MSRA3 – Peptide methionine-S-sulfoxide reductase___(1 of 1) PTHR10173//PTHR10173:SF30 - METHIONINE SULFOXIDE REDUCTASE // SUBFAMILY NOT NAMED, Chlamydomonas reinhardtii [CHLRE_08g380300v5]

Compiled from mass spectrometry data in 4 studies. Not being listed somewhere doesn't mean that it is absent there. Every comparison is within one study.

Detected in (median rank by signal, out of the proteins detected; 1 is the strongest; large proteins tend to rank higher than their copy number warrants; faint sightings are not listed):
* cultured cells  no. 1800 of 3000 (3 studies, 1700 to 2000)

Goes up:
* cultures of Chlamydomonas reinhardtii low-starch strain CC-4325 sta1-1 grown in TAP medium | 0.2 M NaCl for 18 h vs time-matched control without added NaCl | 1.5-fold (n=2)
* cultures of Chlamydomonas reinhardtii low-starch strain CC-4325 sta1-1 grown in TAP medium | 0.2 M NaCl for 18 h vs onset of NaCl stress (0 h) | 1.4-fold (n=2)